# 6-Mercaptopurine exposure in a Veillonella parvula pucD mutant: spent-medium metabolites (HILIC negative mode)

Veillonella parvula SKV38 carrying a pucD gene disruption was grown in rich SK medium with or without 20 µM 6-mercaptopurine, and the spent medium was profiled. pucD belongs to a bacterial purine-catabolism gene cluster. 6-Mercaptopurine is a thiopurine drug used in inflammatory bowel disease that resembles the natural purines hypoxanthine and guanine.

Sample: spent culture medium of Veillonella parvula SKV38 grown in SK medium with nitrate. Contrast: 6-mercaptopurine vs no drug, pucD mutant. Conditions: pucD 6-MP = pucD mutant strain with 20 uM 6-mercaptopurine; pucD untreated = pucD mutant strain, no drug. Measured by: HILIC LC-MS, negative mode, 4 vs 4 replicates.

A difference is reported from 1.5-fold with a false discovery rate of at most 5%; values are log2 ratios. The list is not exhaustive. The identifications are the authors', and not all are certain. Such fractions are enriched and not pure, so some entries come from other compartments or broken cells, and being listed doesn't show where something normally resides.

Of 85 compounds tested, 1 was higher and none lower in “pucD 6-MP” than in “pucD untreated”.

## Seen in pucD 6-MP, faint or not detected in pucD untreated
compound	replicates detected
Guanine	4/4

Guanine stands out: it was detected only in the treated cultures.